## MEX3D, RNA-binding protein MEX3D in Homo sapiens [Q86XN8]

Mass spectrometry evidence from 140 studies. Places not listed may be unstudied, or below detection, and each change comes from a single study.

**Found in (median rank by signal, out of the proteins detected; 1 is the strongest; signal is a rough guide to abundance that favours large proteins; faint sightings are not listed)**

- RCC4 cells | rank 540 of 6300 (1 study)
- iPSC-derived cardiac cells | rank 860 of 6800 (1 study)
- SKOV3-IP1 cells | rank 840 of 6300 (1 study)
- GAMG cells | rank 920 of 7400 (1 study)
- SU.86.86 cells | rank 1100 of 7900 (1 study)
- iPSC-derived myoblasts | rank 960 of 5700 (1 study)
- ovarian tumor | rank 1200 of 7300 (1 study)
- microglia | rank 1200 of 7200 (1 study)
- HSMM-C3 cells | rank 950 of 4100 (1 study)
- Ishikawa cells | rank 930 of 3900 (1 study)
- A-498 cells | rank 900 of 3300 (1 study)
- TT cells | rank 1400 of 8100 (1 study)
- RS4;11 cells | rank 1200 of 5800 (1 study)
- activated CD4+ T cells | rank 1000 of 3400 (1 study)
- H9 embryonic stem cells | rank 1200 of 4600 (1 study)
- induced regulatory T cells | rank 1100 of 3500 (1 study)
- KYSE-270 cells | rank 1700 of 8300 (1 study)
- HFF-1 cells (Homo sapiens with Monkeypox virus) | rank 1000 of 3000 (1 study)
- Caki-2 cells | rank 1200 of 3300 (1 study)
- bone marrow mesenchymal stromal cells | rank 1600 of 5800 (1 study)
- SK-N-BE(2) cells (Homo sapiens with Human alphaherpesvirus 3) | rank 1600 of 5600 (1 study)
- SK-OV-3 cells | rank 1500 of 4400 (2 studies, 580 to 2400)
- RH36 cells | rank 1500 of 4300 (1 study)
- ALL-SIL cells | rank 1300 of 3300 (1 study)
- lentoid bodies | rank 2200 of 8700 (1 study)
- KGN cells | rank 1500 of 4100 (1 study)
- stem cell-derived islets | rank 1700 of 4700 (1 study)
- A549-ACE2 cells | rank 1900 of 5100 (1 study)
- ACHN cells | rank 1500 of 3400 (1 study)
- A549-ACE2 cells (Homo sapiens with Severe acute respiratory syndrome coronavirus 2) | rank 1900 of 5200 (1 study)
- BT40 cells | rank 1800 of 4600 (1 study)
- A2780 cells | rank 2400 of 7600 (2 studies, 320 to 4500)
- LS1034 cells | rank 2500 of 7900 (1 study)
- SUM159PT cells | rank 2100 of 5400 (2 studies, 1600 to 2600)
- germinal vesicle oocytes | rank 2200 of 6000 (1 study)
- COR-L24 cells | rank 2700 of 8500 (1 study)
- sperm | rank 2000 of 4500 (4 studies, 1400 to 4100)
- NT2-D1 cells | rank 2100 of 4800 (1 study)
- synovial fibroblasts | rank 2400 of 6000 (1 study)
- VCaP cells | rank 2600 of 7100 (1 study)
- MCF7 cells | rank 2700 of 7100 (4 studies, 550 to 6000)
- blastocyst | rank 2400 of 5800 (1 study)
- frontal lobe | rank 1800 of 3000 (1 study)
- U251 cells | rank 2600 of 5400 (1 study)
- 2-cell embryo | rank 2800 of 6100 (1 study)
- choroid plexus organoids | rank 3000 of 6300 (1 study)
- MDA-MB-231-LM2 cells | rank 2800 of 5600 (1 study)
- SK-N-BE(2) cells | rank 3100 of 6600 (2 studies, 1600 to 4500)
- hESC-derived organoids | rank 3200 of 7200 (1 study)
- MAST109 cells | rank 3700 of 8700 (1 study)
- Mast97 cells | rank 3800 of 8700 (1 study)
- prostate cancer cells | rank 4100 of 9600 (1 study)
- Hep3B2.1-7 cells | rank 3500 of 6600 (1 study)
- RD cells | rank 3800 of 7700 (2 studies, 1300 to 6300)
- MCF10A cells | rank 3200 of 5600 (1 study)
- T47D cells | rank 3200 of 5600 (1 study)
- cortical organoids | rank 3400 of 6100 (1 study)
- MDA-MB-231 cells | rank 3500 of 6200 (3 studies, 3200 to 6400)
- 1321N1 cells | rank 4700 of 11000 (1 study)
- D283 Med cells | rank 4400 of 9600 (1 study)
- cerebral organoids | rank 3200 of 4800 (2 studies, 1200 to 5200)
- dermal microvascular endothelial cells | rank 3800 of 6700 (2 studies, 3600 to 3900)
- aortic smooth muscle cells | rank 3400 of 5300 (1 study)
- HUVEC-CS cells | rank 3700 of 5900 (1 study)
- iPSC-derived astrocytes (Homo sapiens with JC polyomavirus) | rank 4200 of 7600 (1 study)
- KCNR cells | rank 4600 of 8700 (1 study)
- Huh7 cells | rank 4900 of 9800 (3 studies, 3900 to 5300)
- breast tumor | rank 4000 of 6700 (1 study)
- induced neurons | rank 4400 of 7600 (3 studies, 3000 to 5100)
- SK-BR-3 cells | rank 3800 of 5600 (1 study)
- gastric cancer cell lines | rank 4400 of 7500 (1 study)
- MDA-MB-468 cells | rank 4600 of 8200 (2 studies, 3100 to 6100)
- iPSC-derived neurons | rank 4600 of 8100 (3 studies, 2000 to 5000)
- granulosa cells | rank 3900 of 5700 (1 study)
- mesenchymal stem cells | rank 4100 of 6300 (1 study)
- EBC-1 cells | rank 4400 of 7100 (1 study)
- BT-474 cells | rank 4600 of 7700 (2 studies, 2800 to 6400)
- osteosarcoma cells | rank 4400 of 7100 (1 study)
- TIG-3 cells | rank 4300 of 6700 (1 study)
- U2OS cells | rank 4800 of 8300 (4 studies, 4500 to 6400)
- MOLT-4 cells | rank 4100 of 6100 (1 study)
- embryonic stem cells | rank 5100 of 9300 (2 studies, 4200 to 5900)
- blood outgrowth endothelial cells | rank 4800 of 8300 (1 study)
- HT-29 cells | rank 4600 of 7500 (1 study)
- BT-549 cells | rank 4600 of 7500 (1 study)
- K029A cells | rank 4300 of 6600 (1 study)
- giant cell tumor of bone cells | rank 4500 of 7000 (1 study)
- SH-SY5Y cells | rank 5000 of 8700 (7 studies, 650 to 6500)
- lung endothelial cells | rank 5000 of 8500 (1 study)
- brain endothelial cells | rank 5000 of 8500 (1 study)
- LS180 cells | rank 5600 of 11000 (1 study)
- brain microvascular endothelial cells | rank 4400 of 6500 (2 studies, 3500 to 5200)
- kidney endothelial cells | rank 5000 of 8500 (1 study)
- medulloblastoma | rank 4800 of 7700 (2 studies, 4600 to 4900)
- Ramos cells | rank 4400 of 6600 (1 study)
- medulloblastoma tumor | rank 5000 of 8300 (1 study)
- MCF7 and T47D cells | rank 4700 of 7400 (1 study)
- cardiac endothelial cells | rank 5100 of 8400 (1 study)
- liver endothelial cells | rank 5100 of 8400 (1 study)
- neural progenitor cells | rank 4800 of 7500 (2 studies, 4700 to 4900)
- aortic endothelial cells | rank 5200 of 8600 (1 study)
- MFM223 and MDA-MB-231 cells | rank 4700 of 6900 (1 study)
- SK-MEL-28 cells | rank 5900 of 11000 (1 study)
- MIA PaCa-2 cells | rank 4800 of 7000 (3 studies, 300 to 6000)
- induced pluripotent stem cells | rank 5100 of 7900 (6 studies, 2600 to 5300)
- HUVEC | rank 5400 of 8900 (2 studies, 5000 to 5800)
- fibroblasts | rank 5100 of 7600 (1 study)
- dermal fibroblasts | rank 4900 of 7100 (2 studies, 3900 to 5900)
- bone marrow mesenchymal stem cells | rank 4900 of 7100 (1 study)
- endothelial colony forming cells | rank 5300 of 8300 (1 study)
- Merkel cell carcinoma xenograft tumor (Homo sapiens with Mus musculus) | rank 6100 of 11000 (1 study)
- foreskin fibroblasts | rank 5600 of 8800 (1 study)
- K562 cells | rank 5500 of 8300 (2 studies)
- SK-MEL-147 cells | rank 5400 of 8000 (1 study)
- HMC3 cells | rank 5600 of 8200 (1 study)
- embryoid bodies | rank 5900 of 9000 (1 study)
- Flp-In T-REx 293 cells | rank 5800 of 8300 (1 study)

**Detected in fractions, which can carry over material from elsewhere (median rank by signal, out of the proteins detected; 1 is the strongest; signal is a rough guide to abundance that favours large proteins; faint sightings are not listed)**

- HCT116 cells, nucleus | rank 960 of 3500 (1 study)
- SW480 cells, culture medium | rank 1300 of 5100 (1 study)

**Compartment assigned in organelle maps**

- cytosol, including cytoskeleton | HCC827 cells, MCF7 cells, NCI-H322 cells, U251 cells
- nucleus | U2OS cells, HEK293 cells

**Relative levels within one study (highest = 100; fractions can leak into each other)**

- SU.86.86 cells 100, TT cells 67, KYSE-270 cells 53, COR-L24 cells 29
- SK-N-AS cells 100, HEK293T cells 61, Jurkat cells 53, CAL-33 cells 44

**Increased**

- human hiPSC-derived Ngn2-induced neurons vs human hiPSCs; Ngn2-induced neurons (18 days) vs hiPSCs: 2.4-fold (n=2)
- human iPSC-derived cells carrying doxycycline-inducible NGN2, cultured feeder-free; day 7 of neuronal induction vs undifferentiated iPSCs: 1.9-fold (n=3)
- human iPSC-derived cells carrying doxycycline-inducible NGN2, cultured feeder-free; day 14 of neuronal induction vs undifferentiated iPSCs: 1.8-fold (n=3)
- human RD-ES Ewing sarcoma cells with doxycycline-inducible EWSR1-FLI1 shRNA; doxycycline-induced EWSR1-FLI1 knockdown vs untreated: 1.6-fold (n=3)
- human SH-SY5Y neuroblastoma cells; differentiated vs undifferentiated, wild type: 2.8-fold (n=3)

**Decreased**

- human 1BR3-hTERT immortalized fibroblasts; 6 Gy irradiation (48 h) vs untreated, in PBRM1 knockout cells: 1.9-fold (n=2)
- cultured human cells; covalent PIN1 inhibitor CL41 vs DMSO: 1.5-fold (n=2)
- cultured human cells; covalent PIN1 inhibitor CL71 vs DMSO: 1.4-fold (n=2)
- human HEK293T cells; DMAC1 knockout vs wild type: quantified only in wild type (n=3)
- human HMC3 microglial cells; Torin2 (24 h) vs DMSO: 1.8-fold (n=3)
- human HT29 colorectal cancer cells; PHD2 and GSTP1 double knockout vs control: 1.8-fold (n=3)
- NP-40-insoluble fraction of human IMR90 lung fibroblasts; replicative senescent vs proliferative: 1.7-fold (n=4)
- NP-40-insoluble fraction of human IMR90 lung fibroblasts; replicative senescent vs proliferative, both ATP-supplemented: 1.6-fold (n=4)
- proliferative early-passage human IMR90 lung fibroblasts; DMAG-17 (3 days) vs untreated: 1.6-fold (n=3)
- induced hepatocytes differentiated from human iPSCs in culture vs human induced pluripotent stem cells; induced hepatocytes vs iPSCs, both control: quantified only in iPSC control (n=5)
- human iPSC-derived cardiomyocytes; day 60 vs day 5 of maturation, wild type: quantified only in WT day 5 (n=3)
- human Ff-I01 iPSCs differentiated into hepatocyte-like cells in 2D culture; day 13 of differentiation vs day 0 iPSCs: 1.5-fold (n=3)
- human Ff-I01 iPSCs differentiated into hepatocyte-like cells in 2D culture; day 17 of differentiation vs day 0 iPSCs: 4.2-fold (n=2)
- human Ff-I01 iPSCs differentiated into hepatocyte-like cells in 2D culture; day 21 of differentiation vs day 0 iPSCs: 2.2-fold (n=3)
- human K029A melanoma cells; chronic BRAF-inhibitor resistant vs parental, both DMSO-treated: 1.4-fold (n=3)
- immortalized human KM155C25 skeletal muscle satellite cells; differentiation day 1 (24 h) vs proliferating myoblasts (day -1): 1.3-fold (n=3)
- immortalized human KM155C25 skeletal muscle satellite cells; differentiation day 2 (48 h) vs proliferating myoblasts (day -1): 1.5-fold (n=3)
- immortalized human KM155C25 skeletal muscle satellite cells; differentiation day 3 (72 h) vs proliferating myoblasts (day -1): 1.5-fold (n=3)
- immortalized human KM155C25 skeletal muscle satellite cells; differentiation day 4 (96 h) vs proliferating myoblasts (day -1): 1.6-fold (n=3)
- pancreatic cells differentiated in vitro from human embryonic stem cell line HUES8; day 59 duct-like organoids vs day 13 pancreatic progenitors: 1.3-fold (n=3)
- human PaTu-8902 pancreatic cancer cells; 5 uM brequinar (7 days) vs DMSO: 1.6-fold (n=3)
- human SH-SY5Y neuroblastoma cells; differentiation for 10 days vs undifferentiated, wild type: 1.8-fold (n=3)
- human SW1222 colorectal cancer cells; hypoxia vs normoxia, both at pH 6.4: 2.4-fold (n=3)
- human SW1222 colorectal cancer cells; acidic pH 6.4 vs pH 7.4, both in hypoxia: 2.1-fold (n=3)

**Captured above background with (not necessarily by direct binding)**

- lncRNA RAP-MS pull-downs from human foreskin fibroblasts lytically infected with HCMV Toledo; RNA1.2 sense probe vs antisense probe: quantified only in RNA1.2 sense (n=2)
- lncRNA RAP-MS pull-downs from human foreskin fibroblasts lytically infected with HCMV Toledo; RNA4.9 sense probe vs antisense probe: quantified only in RNA4.9 sense (n=2)
- streptavidin pull-downs of biotinylated proteins from human HEK293 T-REx cells expressing miniTurboID-V5; PRICKLE3 miniTurboID vs miniTurboID alone: 4.9-fold (n=5)
- anti-HA pull-downs from human HepG2-NTCP cells transfected with empty vector or HA-tagged hepatitis B virus core protein; HBc-HA pull-down vs empty vector control pull-down: quantified only in HBc-HA (n=3)
- streptavidin pull-downs of APEX-biotinylated proteins from tetracycline-induced human U2OS cells under sodium arsenate stress; G3BP1-APEX vs NES-APEX pull-down, both with DMSO and arsenate stress: 2.3-fold (n=3)

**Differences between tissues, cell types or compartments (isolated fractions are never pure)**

- Homo sapiens iPSC-derived cortical neurons; neurites vs somata, wild-type ZNF804A: 1.7-fold lower (n=5)

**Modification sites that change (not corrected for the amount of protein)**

- S176 phosphorylation (Q86XN8): human OVCAR5 ovarian cancer cells; cisplatin for 24 h vs untreated, V5 control cells: 2.2-fold lower (n=4)
- S176 phosphorylation (Q86XN8): human OVCAR5 ovarian cancer cells; cisplatin for 24 h vs untreated, V5-CT45 cells: 3.3-fold lower (n=4)
- S505 phosphorylation (Q86XN8): human NCI-H358 lung cancer cells; MRTX1257 (72 h) vs DMSO: 1.7-fold higher (n=4)
- S506 phosphorylation (Q86XN8): human ML-1 cells; 10% serum (10 min) vs untreated: 1.8-fold lower (n=4)
- S506 phosphorylation (Q86XN8): human PANC-1 pancreatic carcinoma cells; vvDD-IL2 vaccinia virus infection vs mock: 1.5-fold lower (n=4)
- S514 phosphorylation (Q86XN8): human DLD-1 cells; 10% serum (10 min) vs untreated: 3-fold lower (n=4)
- S514 phosphorylation (Q86XN8): human HaCaT cells; 10% serum (10 min) vs untreated: 360-fold lower (n=4)
- S514 phosphorylation (Q86XN8): human MIA PaCa-2 cells; 10% serum (10 min) vs untreated: 2.6-fold lower (n=4)
- S530 phosphorylation (Q86XN8): human BL-2 Burkitt lymphoma cells; 30 min anti-IgM stimulation vs unstimulated, both with DMSO solvent: 2.8-fold higher (n=2)
- T510 phosphorylation (Q86XN8): human DLD-1 cells; 10% serum (10 min) vs untreated: 3-fold lower (n=4)
- T510 phosphorylation (Q86XN8): human HaCaT cells; 10% serum (10 min) vs untreated: 80-fold lower (n=4)
- T510 phosphorylation (Q86XN8): human MIA PaCa-2 cells; 10% serum (10 min) vs untreated: 2.6-fold lower (n=4)
- T510 phosphorylation (Q86XN8): human pluripotent stem cells differentiating into cerebral organoids; 8 days vs 0 min of differentiation: 1.4-fold higher (n=4)